# Candida albicans orf19.13065, Antisense-enhancing sequence 1

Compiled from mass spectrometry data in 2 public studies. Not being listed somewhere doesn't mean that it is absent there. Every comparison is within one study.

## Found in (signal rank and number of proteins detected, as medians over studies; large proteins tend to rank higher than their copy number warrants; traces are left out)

- cultured cells  rank 540 of 3300 (1 study)
- bone marrow-derived macrophages (Mus musculus with Candida albicans)  rank 2200 of 9300 (1 study)

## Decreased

- Spider medium vs YNB minimal medium — Candida albicans SC5314 cells — 4x (n=4)